UDP-glucose:glycoprotein glucosyltransferase (LOC100797897), Glycine max [I1KUN0]

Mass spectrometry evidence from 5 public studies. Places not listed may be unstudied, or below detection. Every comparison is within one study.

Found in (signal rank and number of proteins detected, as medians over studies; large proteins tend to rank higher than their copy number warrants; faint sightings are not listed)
- root — rank 680 of 5500 (1 study)
- radicle — rank 1100 of 3100 (1 study)
- leaf — rank 1700 of 7200 (1 study)
- alternative protein food — rank 1600 of 4300 (1 study)
- seed — rank 2100 of 3500 (1 study)